**Salmo salar Filamin-A isoform X1 (LOC100380643)**

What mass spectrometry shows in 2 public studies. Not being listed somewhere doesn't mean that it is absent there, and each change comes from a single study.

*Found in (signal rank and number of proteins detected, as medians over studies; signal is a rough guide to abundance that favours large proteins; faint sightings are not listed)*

- skin mucus: rank 120 of 860 (1 study)
- telencephalon: rank 770 of 9700 (1 study)
- pituitary gland: rank 800 of 9400 (1 study)
- medulla oblongata: rank 860 of 9100 (1 study)
- cerebellum: rank 1000 of 9300 (1 study)
- optic tectum: rank 1100 of 9400 (1 study)